I1N8P5 – Tubulin beta chain, Glycine max

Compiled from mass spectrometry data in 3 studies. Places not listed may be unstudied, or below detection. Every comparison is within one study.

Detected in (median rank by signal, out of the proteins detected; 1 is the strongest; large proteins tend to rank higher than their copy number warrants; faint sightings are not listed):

  leaf  #870 of 7200 (1 study)
  seed  #1100 of 3500 (1 study)
  alternative protein food  #1900 of 4300 (1 study)